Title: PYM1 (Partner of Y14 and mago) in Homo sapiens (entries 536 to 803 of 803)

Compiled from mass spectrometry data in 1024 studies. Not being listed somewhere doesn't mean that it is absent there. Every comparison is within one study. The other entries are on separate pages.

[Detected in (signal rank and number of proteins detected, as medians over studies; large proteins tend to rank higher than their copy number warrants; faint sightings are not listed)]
- MEL202 R625G-DEG cells	rank 3400 of 7900 (1 study)
- Expi293F cells	rank 2200 of 3400 (1 study)
- pancreatic duct-like organoids	rank 2500 of 4200 (1 study)
- urothelial cells (Homo sapiens with BK polyomavirus)	rank 3300 of 7500 (1 study)
- olfactory mucosa	rank 2200 of 3300 (1 study)
- BT-549 cells	rank 3200 of 7000 (3 studies, 2000 to 4000)
- UM-UC-3 cells	rank 2700 of 5200 (1 study)
- MAST109 cells	rank 3600 of 8700 (1 study)
- KBM-7 cells	rank 3300 of 7500 (1 study)
- LGG275 astrocytoma cells	rank 2800 of 5300 (1 study)
- SCC-25 cells	rank 2200 of 3300 (1 study)
- RKO cells	rank 3000 of 6100 (6 studies, 2000 to 4000)
- TEX cells	rank 3200 of 6800 (1 study)
- astrocytes (Homo sapiens with Severe acute respiratory syndrome coronavirus 2)	rank 2900 of 5600 (1 study)
- OMM2.5 cells	rank 2200 of 3400 (1 study)
- iPSC-derived cardiac cells	rank 3200 of 6800 (1 study)
- NCI-H929 cells	rank 3600 of 8500 (1 study)
- hippocampal graft (Homo sapiens with Mus musculus)	rank 3400 of 7600 (1 study)
- UT-7 cells	rank 3000 of 5900 (1 study)
- SUM159PT cells	rank 3000 of 6000 (4 studies, 2200 to 4400)
- urinary bladder	rank 2600 of 4600 (1 study)
- patient-derived tumoroids	rank 3200 of 6600 (1 study)
- coronary artery endothelial cells	rank 2700 of 4700 (3 studies, 2000 to 3100)
- spleen	rank 2200 of 3200 (1 study)
- TIG-3 cells	rank 3200 of 6700 (1 study)
- SET-2 cells	rank 3100 of 5900 (1 study)
- bladder cancer cell lines	rank 2800 of 4900 (1 study)
- skin	rank 2400 of 3700 (5 studies, 1700 to 2600)
- astrocytes (Homo sapiens with Human immunodeficiency virus 1 with Severe acute respiratory syndrome coronavirus 2)	rank 3000 of 5600 (1 study)
- Panc 10.05 cells	rank 3000 of 5500 (1 study)
- colon mucosa	rank 2600 of 4200 (1 study)
- KG-1 cells	rank 3100 of 6000 (1 study)
- PEO1 cells	rank 3200 of 6300 (1 study)
- SNU-423 cells	rank 3300 of 6600 (1 study)
- HFFF-TERT fibroblasts	rank 3400 of 6900 (2 studies, 2900 to 3900)
- proximal tubular epithelial cells	rank 3300 of 6400 (1 study)
- ARPE-19 cells	rank 3300 of 6600 (2 studies)
- SaOS-2 cells	rank 3000 of 5400 (2 studies, 2200 to 3800)
- hippocampus	rank 2700 of 4200 (1 study)
- HFFF-TERT fibroblasts (Homo sapiens with Human betaherpesvirus 5)	rank 3400 of 7000 (2 studies, 2700 to 4200)
- iPSC-derived astrocytes (Homo sapiens with JC polyomavirus)	rank 3600 of 7600 (1 study)
- vertebra	rank 3100 of 5700 (1 study)
- left ventricle	rank 3300 of 6200 (3 studies, 2800 to 3400)
- HEL92.1.7 cells	rank 3200 of 5800 (1 study)
- tumor pericytes	rank 3100 of 5600 (1 study)
- blood neutrophils	rank 2700 of 4200 (4 studies, 2600 to 2800)
- prefrontal cortex	rank 3900 of 8500 (1 study)
- iPSC-derived retinal pigment epithelium	rank 3600 of 7600 (1 study)
- anterior lens capsule	rank 3100 of 5500 (1 study)
- OV81.2 cells	rank 3600 of 7200 (1 study)
- DKFZ-BT66 cells	rank 3200 of 5700 (1 study)
- HFFF-TERT fibroblasts (Homo sapiens with Vaccinia virus)	rank 3500 of 6900 (2 studies, 3000 to 4000)
- pleura	rank 3100 of 5500 (1 study)
- HT-1080 cells	rank 3400 of 6600 (2 studies, 2100 to 4800)
- patient-derived glioblastoma cells	rank 2700 of 4100 (1 study)
- rectal cancer	rank 2700 of 4000 (1 study)
- JJN-3 cells	rank 3900 of 8400 (1 study)
- fibroblasts (Homo sapiens with Human betaherpesvirus 5)	rank 3600 of 6900 (1 study)
- skin tumor	rank 3500 of 6500 (1 study)
- DKFZ-BT40 cells	rank 3200 of 5600 (1 study)
- A549-hACE2 cells (Homo sapiens with Severe acute respiratory syndrome coronavirus 2)	rank 3600 of 6700 (1 study)
- 451Lu cells	rank 2700 of 4000 (1 study)
- hepatic stellate cells	rank 3500 of 6400 (1 study)
- Mast97 cells	rank 4100 of 8700 (1 study)
- A549-hACE2 cells	rank 3600 of 6700 (1 study)
- pancreatic stellate cells	rank 2900 of 4200 (1 study)
- left atrium	rank 3200 of 5300 (1 study)
- cardiac organoids	rank 3200 of 5200 (2 studies, 2500 to 3900)
- limbal epithelial stem cells	rank 2800 of 4100 (1 study)
- N/TERT-1 keratinocytes	rank 3700 of 6900 (1 study)
- gingival fibroblasts (Homo sapiens with Human alphaherpesvirus 1)	rank 3200 of 5200 (1 study)
- KG-1a cells	rank 3500 of 6000 (1 study)
- liver sinusoidal endothelial cells	rank 3700 of 6800 (1 study)
- CD4+ CAR-T cells	rank 3200 of 5100 (1 study)
- HL-60 cells	rank 3300 of 5300 (3 studies, 1300 to 3300)
- endothelial cells	rank 3000 of 4300 (1 study)
- bile duct	rank 3100 of 4600 (1 study)
- right atrium	rank 3300 of 5200 (2 studies, 3200 to 3400)
- kidney tubular epithelial cells	rank 4400 of 9200 (1 study)
- ES-2 cells	rank 3200 of 4800 (1 study)
- HFFF2 cells	rank 3800 of 6700 (1 study)
- NCI-H1568 cells	rank 4000 of 7200 (1 study)
- renal proximal tubular epithelial cells	rank 4100 of 7500 (1 study)
- cultured adipocytes	rank 3600 of 6000 (1 study)
- VL-17A cells	rank 3700 of 6100 (1 study)
- IMR-90 cells	rank 4100 of 7500 (1 study)
- renal proximal tubular epithelial cells (Homo sapiens with BK polyomavirus)	rank 4200 of 7500 (1 study)
- SKM-1 cells	rank 3800 of 6000 (1 study)
- H4 cells	rank 3600 of 5100 (1 study)
- HFFF-TERT fibroblasts (Homo sapiens with human cytomegalovirus)	rank 3900 of 5800 (1 study)
- BT-20 cells	rank 4600 of 8100 (1 study)
- LM2 cells	rank 4500 of 7400 (1 study)
- OCI-Ly1 cells	rank 4600 of 7900 (1 study)
- white matter	rank 4400 of 6900 (1 study)
- giant cell tumor of bone cells	rank 4400 of 7000 (1 study)
- bone marrow mesenchymal stem cells	rank 4500 of 7100 (1 study)
- OV231 cells	rank 4700 of 7200 (1 study)
- osteoblasts	rank 4700 of 7100 (1 study)
- HFFF2 cells (Homo sapiens with Human betaherpesvirus 5)	rank 4600 of 6800 (1 study)
- osteosarcoma cells	rank 4800 of 7100 (1 study)
- D283 Med cells	rank 5600 of 9600 (1 study)

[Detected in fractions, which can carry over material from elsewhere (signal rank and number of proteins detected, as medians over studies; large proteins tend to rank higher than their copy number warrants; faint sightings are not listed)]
- MDA-MB-231 cells, perchloric acid-soluble fraction	rank 160 of 540 (1 study)
- HEK293F cells, sucrose cushion pellet	rank 340 of 2000 (1 study)
- colorectal cancer cell lines, culture medium	rank 870 of 4100 (1 study)
- iPSC-derived cardiac fibroblast matrix, decellularized extracellular matrix	rank 1100 of 5700 (1 study)
- SW480 cells, culture medium	rank 1100 of 5100 (1 study)
- BEAS-2B cells, cytoplasm	rank 1000 of 3800 (1 study)
- cancer-associated fibroblasts, culture medium	rank 1200 of 4100 (1 study)
- hippocampus, lysis buffer extract	rank 1300 of 4300 (1 study)
- NGP cells, plasma membrane	rank 1500 of 5500 (1 study)
- LS1034 cells, culture medium	rank 1600 of 5700 (1 study)

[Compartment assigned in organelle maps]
- nucleus	NCI-H1975 cells, THP-1 cells, CFBE41o- cells

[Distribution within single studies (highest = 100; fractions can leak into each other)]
- haematopoietic and lymphoid cancer cell lines 100, large intestine cancer cell lines 54, prostate cancer cell lines 48, stomach cancer cell lines 45, down to thyroid cancer cells 10
- MCF7 cells 100, LCC2 cells 90, SK-BR-3 cells 78, HCC70 cells 64, down to BT-549 cells 43
- T47D cells 100, HCC1419 cells 89, MCF7 cells 89, CAL-51 cells 74, down to BT-20 cells 46
- embryoid bodies 100, induced pluripotent stem cells 70, foreskin fibroblasts 47
- induced pluripotent stem cells 100, HT-29 cells 99, RKO cells 28
- Caki-2 cells 100, ACHN cells 97, Caki-1 cells 71, ECRF24 cells 43, down to A-498 cells 39
- ML-2 cells 100, OCI-AML2 cells 95, OCI-AML3 cells 84, MV4-11 cells 78, down to HL-60 cells 13
- A375 cells 100, SK-MEL-3 cells 73, G-361 cells 62, SH-4 cells 56, down to RPMI-7951 cells 47
- MN-60 cells 100, DND-41 cells 71, COG-LL-394h cells 68, KOPN-8 cells 68, down to COG-LL-317 cells 33
- TT cells 100, COR-L24 cells 66, SU.86.86 cells 55, KYSE-270 cells 42
- 2102Ep cells 100, embryonic stem cells 71
- NUGC cells 100, MKN cells 55, HFE cells 30
- CAL-33 cells 100, SK-N-AS cells 62, HEK293T cells 57, Jurkat cells 40
- skull 100, vertebra 69, pelvis 30
- Hep3B cells 100, HuH-6 cells 71, Huh7 cells 66, HuH-1 cells 56, down to SNU-182 cells 23
- PANC-1 cells 100, SW1990 cells 87, HPAC cells 57, AsPC-1 cells 43, down to MIA PaCa-2 cells 35
- Hep3B cells 100, Huh-6 cells 71, Huh7 cells 66, HuH-1 cells 56, down to SNU-182 cells 23
- CaOV3 cells 100, IGROV1 cells 78, NIH:OVCAR-3 cells 63, OVSAHO cells 59, down to ES-2 cells 29
- fractions of neural stem cells: cytosol 100, whole 78, nucleus 43

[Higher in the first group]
- chromatin fraction of human BLaER1 cells; 24 h after induction vs uninduced, both DMSO vehicle: 1.7-fold (n=3)
- surgically resected breast tissue from patients with triple-negative breast cancer; triple-negative breast tumor vs matched adjacent non-tumor tissue: 3.1-fold (n=9)
- human Calu-3 cells; SARS-CoV-2 infection (24 h) vs mock: 1.5-fold (n=3)
- engineered cardiac microtissues from human embryonic stem cell-derived cardiomyocytes and fibroblasts; hESC-macrophage engraftment vs no macrophages, day 3: 1.7-fold (n=7)
- colon tissue from colorectal cancer patients; colorectal cancer tumor vs adjacent normal tissue: 1.6-fold (n=45)
- embryoid bodies differentiated from human hi12 iPSCs vs human hi12 induced pluripotent stem cells; embryoid bodies vs iPSCs: 1.3-fold (n=3)
- human HCT116 colorectal cancer cells; CSC-enriched spheroids in serum-free 3D culture vs adherent parental cells in serum-containing medium: 1.7-fold (n=3)
- human HL-60 acute myeloid leukemia cells; venetoclax-azacitidine resistant subline vs parental: 1.5-fold (n=4)
- human HT-1080 fibrosarcoma cells; miR-940 overexpression vs control pre-miR transfection: 1.7-fold (n=4)
- human imBMEP-A immortalized bone marrow erythroid progenitor cells; day 7 vs day 0 of differentiation: 1.8-fold (n=8)
- proliferative early-passage human IMR90 lung fibroblasts; Inflachromene (5 days) vs untreated: 2.4-fold (n=3)
- human Ff-I01 iPSCs differentiated into hepatocyte-like cells in 2D culture; day 4 of differentiation vs day 0 iPSCs: 1.9-fold (n=2)
- human Ff-I01 iPSCs differentiated into hepatocyte-like cells in 2D culture; day 11 of differentiation vs day 0 iPSCs: 1.6-fold (n=3)
- human Ff-I01 iPSCs differentiated into hepatocyte-like cells in 2D culture; day 13 of differentiation vs day 0 iPSCs: 1.5-fold (n=3)
- human Ff-I01 iPSCs differentiated into hepatocyte-like cells in 2D culture; day 17 of differentiation vs day 0 iPSCs: 1.4-fold (n=2)
- human Ff-I01 iPSCs differentiated into hepatocyte-like cells in 2D culture; day 21 of differentiation vs day 0 iPSCs: 2-fold (n=3)
- fresh-frozen tumour tissue from patients with liver or bile duct cancers; hepatocellular carcinoma vs intrahepatic cholangiocarcinoma on normal liver: 2.8-fold (n=6)
- human LNCaP cells grown in charcoal-stripped serum medium; 10 nM R1881 vs ethanol vehicle: 1.6-fold (n=3)
- human MDA-MB-231 triple-negative breast cancer cells; radioresistant vs parental (radiosensitive): 2.7-fold (n=3)
- WHO grade I meningioma tumour tissue from patients; formalin-fixed paraffin-embedded vs fresh frozen preservation: 2.3-fold (n=8)
- human pancreatic ductal adenocarcinoma cells; JWJ-01-306 (5 days) vs DMSO: 1.5-fold (n=3)
- human pancreatic ductal adenocarcinoma cells; sotorasib plus JWJ-01-306 vs sotorasib alone (5 days): 1.8-fold (n=3)
- human RD-ES Ewing sarcoma cells with doxycycline-inducible EWSR1-FLI1 shRNA; doxycycline-induced EWSR1-FLI1 knockdown vs untreated: 1.5-fold (n=3)
- human SW620 colorectal adenocarcinoma cells vs human SW480 colorectal adenocarcinoma cells; SW620 vs SW480 cells: 2-fold (n=3)
- human U251 glioblastoma cells under continuous temozolomide treatment; temozolomide for 6 days vs untreated: 1.5-fold (n=5)
- uterine fibroid tissue from women undergoing surgery vs uterine myometrium tissue from women undergoing surgery for uterine fibroids; fibroid vs myometrium: 1.4-fold (n=39)

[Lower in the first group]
- human BT-549 breast cancer cells vs human MCF-10A breast epithelial cells; BT-549 triple-negative breast cancer cells vs non-tumorigenic MCF-10A cells: 2.8-fold (n=9)
- 10-week cortical organoids differentiated from human induced pluripotent stem cells vs human induced pluripotent stem cells (UCLiOO017-A-1 line); cortical organoids (IDMA medium) vs undifferentiated iPSCs: 3.5-fold (n=3)
- 10-week cortical organoids differentiated from human induced pluripotent stem cells vs human induced pluripotent stem cells (UCLiOO017-A-1 line); cortical organoids (BrainPhys medium) vs undifferentiated iPSCs: 7.5-fold (n=3)
- human neocortex-derived neuroepithelial stem cell cultures; 120 days of differentiation vs undifferentiated stem cells: 1.7-fold (n=2)
- esophageal biopsies from humans; Barrett's esophagus vs normal esophagus: 3.2-fold (n=5)
- human HCCLM3 hepatocellular carcinoma cells; TGFB1 (10 ng/mL, 48 h) vs untreated: 2.3-fold (n=3)
- human HCT116 colorectal cancer cells; BRG1 knockout after 8 months vs early time point: 1.4-fold (n=2)
- human HEK293 Flp-In T-REx cells; ATP5MG-tFT expression vs no fusion protein: 1.6-fold (n=4)
- human HEK293T cells; MG132 vs DMSO in complete medium: 2-fold (n=4)
- human HEK293T cells; MG132 vs DMSO in cysteine-free medium: 2.1-fold (n=4)
- human HMC3 microglial cells; Torin2 (24 h) vs DMSO: 1.7-fold (n=3)
- human Huh7 hepatoma cells; MERS-CoV infection (24 h) vs mock: 1.6-fold (n=3)
- human hiPSC-derived Ngn2-induced neurons vs human hiPSCs; Ngn2-induced neurons (18 days) vs hiPSCs: 1.9-fold (n=2)
- H9 human embryonic stem cells differentiating into induced neurons by NGN2 induction; day 12 vs day 0 of neuronal differentiation: 1.3-fold (n=2)
- human iPSC-derived NGN2-induced glial-free excitatory neurons (igNeurons) differentiated from iPSCs; 9 days of differentiation vs undifferentiated iPSCs: 1.6-fold (n=3)
- human iPSC-derived NGN2-induced glial-free excitatory neurons (igNeurons) differentiated from iPSCs; day 40 neurons vs undifferentiated iPSCs: 3.2-fold (n=3)
- human iPSC-derived cells carrying doxycycline-inducible NGN2, cultured feeder-free; day 14 of neuronal induction vs undifferentiated iPSCs: 2.1-fold (n=3)
- small extracellular vesicles from the supernatant of human iPSC-derived astrocytes; JC polyomavirus infection (day 28) vs mock infection: 2.4-fold (n=4)
- decellularized extracellular matrix deposited by iPSC-derived cardiac fibroblasts; pro-fibrotic conditions (no bFGF, higher seeding density) vs control (bFGF): 2-fold (n=3)
- human iPSC-derived cardiomyocytes; day 60 vs day 5 of maturation, wild type: 2.8-fold (n=3)
- human iPSC-derived cardiomyocytes; day 60 vs day 5 of maturation, cTnC D65A mutant: 3.7-fold (n=3)
- human KOLF2.1J iPSCs differentiated into neurons in culture; day 14 of neuronal differentiation vs undifferentiated iPSCs: 1.6-fold (n=5)
- human KOLF2.1J iPSCs differentiated into neurons in culture; day 21 of neuronal differentiation vs undifferentiated iPSCs: 1.8-fold (n=5)
- human NGN3-inducible iPSC-derived neurons (NGN3m line) differentiated in culture; day 5 vs day 0 of doxycycline-induced NGN3 differentiation: 1.7-fold (n=3)
- human iPSC-derived (KOLF2.1J) neurons differentiated for 21 days; H1N1 (MOI 5, 5 days) vs mock infection: 1.7-fold (n=3)
- human iPSC-derived (KOLF2.1J) neurons differentiated for 21 days; HSV-1 (MOI 0.1, 5 days) vs mock infection: 2.4-fold (n=3)
- human iPSC-derived (KOLF2.1J) neurons differentiated for 21 days; HSV-1 (MOI 1, 5 days) vs mock infection: 4.5-fold (n=3)
- human LNCaP prostate cancer cells vs human RWPE-1 benign prostate epithelial cells; LNCaP prostate cancer cells vs benign RWPE-1 cells, both in MEM: 1.8-fold (n=3)
- human MCF-7 breast cancer cells FACS-sorted from 3D spheroids; co-culture with neural progenitor cells vs spheroids alone: 1.3-fold (n=4)
- human MDA-MB-231 breast cancer cells vs human MCF-10A breast epithelial cells; MDA-MB-231 triple-negative breast cancer cells vs non-tumorigenic MCF-10A cells: 2.7-fold (n=9)
- human MDA-MB-231 breast cancer cells; WEHI-092 (6 h) vs DMSO: 1.8-fold (n=5)
- human PC3 prostate cancer cells vs human RWPE-1 benign prostate epithelial cells; PC3 prostate cancer cells vs benign RWPE-1 cells, both in MEM: 2.5-fold (n=3)
- human ReNcell neural stem cells differentiated into neurons; day 8 vs day 0 of neuronal induction, 3D culture: 1.6-fold (n=2)
- human ReNcell neural stem cells differentiated into neurons; day 18 vs day 0 of neuronal induction, 3D culture: 2.3-fold (n=2)
- full-thickness skin biopsies from leg wounds of healthy older adults; 2 days after wounding vs 1 day after wounding: 1.5-fold (n=14)
- in vitro stimulated primary human T cells; chronic vs acute stimulation at day 6: 1.9-fold (n=3)
- human THP-1 cells; Semliki Forest virus infection vs mock: 1.6-fold (n=4)
- culture supernatant of human U937 cells; TNF plus Smac mimetic plus IDN-6556 (7 h) vs untreated: 2.5-fold (n=4)

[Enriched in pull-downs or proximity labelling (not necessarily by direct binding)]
- pull-downs from cultured human cells; RPS3 pull-down vs control pull-down: quantified only in RPS3 (n=3)
- pull-downs from cultured human cells; RPS3 pull-down vs control pull-down, both with PR20 treatment: quantified only in RPS3 + PR20 (n=3)
- tagged-bait pull-downs from human Flp-In T-REx 293 cells; ADAR1 p110 EAA mutant bait vs GFP control bait, interferon treated: quantified only in p110 EAA IFN (n=3)
- BioID proximity-labeling pull-downs from human Flp-In T-REx 293 cells; BirA-ADAR1 p150 vs BirA-GFP, both poly(I:C) treated: 2.5-fold (n=3)
- anti-IGF2BP3 or control IgG immunoprecipitates from human HCT116 cells; anti-IGF2BP3 pull-down vs control IgG, DMSO vehicle: 79-fold (n=3)
- anti-IGF2BP3 or control IgG immunoprecipitates from human HCT116 cells; anti-IGF2BP3 pull-down vs control IgG, tunicamycin: 44-fold (n=3)
- anti-IGF2BP3 or control IgG immunoprecipitates from human HCT116 cells; anti-IGF2BP3 pull-down with RNase wash vs control IgG, DMSO vehicle: 43-fold (n=3)
- anti-GFP pull-downs from human HEK293 cells expressing ZCCHC4-GFP vs anti-GFP pull-downs from human HEK293 cells expressing GFP; ZCCHC4-GFP pull-down vs GFP alone: 5.9-fold (n=6)
- streptavidin pull-downs of biotinylated proteins from human HEK293 Flp-In T-REx cells carrying BirA*-FLAG-HDLBP; BirA*-FLAG-HDLBP induced (doxycycline) vs uninduced, both with biotin: quantified only in HDLBP BioID (n=2)
- StrepTactin pull-downs from human HEK293 Flp-In T-REx cells; wild-type FUBI-eS30-StHA pull-down vs HASt-GFP pull-down: quantified only in FUBI-eS30 WT (n=3)
- StrepTactin pull-downs from human HEK293 Flp-In T-REx cells; G73,74A FUBI-eS30-StHA pull-down vs HASt-GFP pull-down: quantified only in G73,74A mutant (n=3)
- StrepTactin pull-downs from human HEK293 Flp-In T-REx cells; G74V FUBI-eS30-StHA pull-down vs HASt-GFP pull-down: quantified only in G74V mutant (n=3)
- anti-FLAG pull-downs from human HEK293 cells stably expressing FLAG-HA-tagged proteins; KAT6A wild-type pull-down vs GFP alone: 8.2-fold (n=2)
- anti-FLAG pull-downs from human HEK293 cells stably expressing FLAG-HA-tagged proteins; KAT6A WH1 KQ-AA mutant pull-down vs GFP alone: 6.5-fold (n=3)
- anti-FLAG pull-downs from human HEK-293 cells; full-length MAGOH pull-down vs anti-FLAG control: 51-fold (n=3)
- pull-downs with recombinant AMP-Rlig1 from lysates of human HEK293 Rlig1-knockout cells vs pull-downs with beads alone from lysates of human HEK293 Rlig1-knockout cells; AMP-Rlig1 pull-down vs bead control, unstressed cells: 8.8-fold (n=3)
- acyl-biotin exchange streptavidin pull-downs from human HEK293 cells; hydroxylamine-treated (S-palmitoylated protein enrichment) vs no hydroxylamine control: quantified only in hydroxylamine (n=4)
- streptavidin pull-downs of biotinylated proteins from human HEK293 Flp-In cells expressing TurboID-RNF10 vs streptavidin pull-downs of biotinylated proteins from human HEK293 Flp-In cells expressing TurboID-eGFP; TurboID-RNF10 (24 h) pull-down vs TurboID-eGFP (6 h induction) pull-down: 2.7-fold (n=3)
- human 293T cells; organic solvent extraction of cross-linked nucleic acid-protein complexes vs total cell lysate: 5.1-fold (n=3)
- streptavidin pull-downs of biotinylated proteins from human HEK293T cells; APEX2-HspB2 with equimolar HspB3 vs APEX2-NLS control: 3.4-fold (n=2)
- streptavidin pull-downs of APEX2-labelled proteins from human HEK293T cells expressing APEX2 fusion constructs; wild-type ZFP36L1-APEX2 pull-down vs GFP-APEX2 control: 2.3-fold (n=3)
- anti-FLAG pull-downs from human HEK293T cells; FLAG-SpCas9 wild type pull-down vs FLAG empty vector: 2.2-fold (n=3)
- anti-FLAG pull-downs from human HEK293T cells; Flag-YTHDC1 pull-down vs empty vector pull-down: 19-fold (n=3)
- pull-downs from lysates of BRCA1-corrected human UWB1.289 ovarian cancer cells; MXP probe pull-down vs DMSO beads: quantified only in Corrected MXP (n=2)
- pull-downs from lysates of BRCA1-corrected human UWB1.289 ovarian cancer cells; MXP probe pull-down vs negative-control probe MXP-NC: quantified only in Corrected MXP (n=2)

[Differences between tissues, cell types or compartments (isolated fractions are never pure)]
- Homo sapiens; embryonal carcinoma cells vs foreskin fibroblasts: quantified only in EC cells (n=3)
- Homo sapiens; primary adipocytes vs stromal vascular fraction: 1.5-fold higher (n=7)
- washed milk fat globules from human breast milk; milk fat globule membrane fraction vs intact milk fat globules: 4.8-fold lower (n=12)
- Homo sapiens culture medium; CAF secretome vs colorectal cancer cell secretome: 1.5-fold lower (n=9)
- Homo sapiens CD4+ T cells; nucleus vs cytosol, resting cells: 4.1-fold lower (n=3)
- Homo sapiens CD4+ T cells; membrane/organelle fraction vs cytosol, resting cells: 2.9-fold lower (n=3)
- Homo sapiens; cultured fibroblasts vs cultured keratinocytes: 7.8-fold lower (n=5)
- Homo sapiens; embryonic stem cells vs foreskin fibroblasts: quantified only in hESCs (n=3)
- Homo sapiens; fibroblasts vs iPSCs: 1.5-fold lower (n=3)
- Homo sapiens; foreskin fibroblasts vs H9 embryonic stem cells: 1.6-fold lower (n=3)
- Homo sapiens; foreskin fibroblasts vs HS980 embryonic stem cells: 1.4-fold lower (n=3)
- Homo sapiens; HCT116 vs HCT15 cells, both with BSA vehicle: 1.6-fold lower (n=6)
- Homo sapiens HEK293F cells; nuclear fraction vs cytoplasmic fraction: 1.9-fold lower (n=4)
- Homo sapiens; hepatic stellate cells vs hepatocytes: 2.6-fold lower (n=3)
- Homo sapiens; Huh-7 Lunet hepatoma cells vs HEK293 cells: 2.4-fold higher (n=4)
- Homo sapiens; hiPS cells vs HEK293 cells, both carrying inducible KRAB-dCas9: 4.6-fold higher (n=3)
- Homo sapiens; KURAMOCHI vs CAOV3 cells: 2.2-fold lower (n=6)
- Homo sapiens; liver sinusoidal endothelial cells vs hepatocytes: 3.5-fold lower (n=3)
- Homo sapiens; MCF-7 vs HEK293 cells: 1.7-fold higher (n=3)
- human neural stem cells; nucleus vs whole cell input: 1.8-fold lower (n=4)
- human neural stem cells; nucleus vs cytosol: 2.2-fold lower (n=4)
- Homo sapiens; hSYN1::dTomato+ neurons vs SOX2::EGFP+ progenitors at day 40: 1.6-fold higher (n=3)
- Homo sapiens; islets vs exocrine tissue, non-pregnant: 1.6-fold lower (n=6)
- Homo sapiens; PC3 vs 22RV1 cells, both vehicle controls in full medium: 9.6-fold lower (n=2)
- Homo sapiens; RKO cells vs iPSCs: 3.6-fold lower (n=3)
- Homo sapiens; skull vs pelvis: 3.1-fold higher (n=15)
- Homo sapiens; whole adipose tissue vs stromal vascular fraction: 1.6-fold higher (n=7)

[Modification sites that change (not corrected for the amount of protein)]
- K150 acetylation (Q9BRP8): human HAP1 cells; HDAC3 knockout with catalytically inactive HDAC3 vs wild type: 1.4-fold higher (n=3)
- S117 phosphorylation (Q9BRP8): human cardiac myocytes (HCM) in culture; 10% serum (10 min) vs untreated: 1.6-fold higher (n=4)
- S117 phosphorylation (Q9BRP8): human MIA PaCa-2 pancreatic cancer cells; MRTX1257 (24 h) vs DMSO: 1.4-fold higher (n=4)
- S6 phosphorylation (Q9BRP8): human A549 cells; HBSS starvation (1 h) vs fed DMEM: 2.3-fold lower (n=6)
- S6 phosphorylation (Q9BRP8): human pluripotent stem cells differentiating into cerebral organoids; 4 days vs 0 min of differentiation: 1.6-fold lower (n=4)
- S6 phosphorylation (Q9BRP8): human pluripotent stem cells differentiating into cerebral organoids; 8 days vs 0 min of differentiation: 1.6-fold lower (n=4)
- S6 phosphorylation (Q9BRP8): human SW-480 colorectal adenocarcinoma cells; LB-100 (4 µM, 12 h) vs untreated: 3.1-fold higher (n=4)
- S64 phosphorylation (Q9BRP8): human ML-1 cells; 10% serum (10 min) vs untreated: 3.3-fold lower (n=4)
- S64 phosphorylation (Q9BRP8): human PANC-1 pancreatic carcinoma cells; vvDD-IL2 vaccinia virus infection vs mock: 1.6-fold higher (n=4)
- S64 phosphorylation (Q9BRP8): human SW-480 colorectal adenocarcinoma cells; LB-100 (4 µM, 12 h) vs untreated: 3.2-fold higher (n=4)
- T112 phosphorylation (Q9BRP8): human pluripotent stem cells differentiating into cerebral organoids; 4 days vs 0 min of differentiation: 1.5-fold lower (n=4)
- T112 phosphorylation (Q9BRP8): human pluripotent stem cells differentiating into cerebral organoids; 8 days vs 0 min of differentiation: 1.4-fold lower (n=4)
- T25 phosphorylation (Q9BRP8): human DLD-1 cells; 10% serum (10 min) vs untreated: 1.9-fold lower (n=4)
- T25 phosphorylation (Q9BRP8): human ML-1 cells; 10% serum (10 min) vs untreated: 1.5-fold lower (n=4)
- T25 phosphorylation (Q9BRP8): human PANC-1 pancreatic carcinoma cells; vvDD-IL2 vaccinia virus infection vs mock: 1.5-fold higher (n=4)
- T72 phosphorylation (Q9BRP8): human pluripotent stem cells differentiating into cerebral organoids; 8 days vs 0 min of differentiation: 1.7-fold lower (n=4)
- T72 phosphorylation (Q9BRP8): human SW-480 colorectal adenocarcinoma cells; LB-100 (4 µM, 12 h) vs untreated: quantified only in LB-100 (n=4)
- Y45 phosphotyrosine (Q9BRP8): washed blood platelets from healthy adult volunteers; CRP-XL (10 µg/ml, 5 min) vs resting: 1.7-fold higher (n=5)
- Y45 tyrosine phosphorylation (Q9BRP8): human DOHH2 B-cell lymphoma cells; CSK inhibitor (120 min) vs DMSO: 2.6-fold lower (n=3)
- Y45 tyrosine phosphorylation (Q9BRP8): human HBL1 B-cell lymphoma cells; CSK inhibitor (120 min) vs DMSO: 1.5-fold lower (n=3)
- Y45 phosphotyrosine (Q9BRP8): human TMD8 lymphoma cells expressing BTK; pirtobrutinib vs DMSO in BTK L528W cells: 1.5-fold lower (n=3)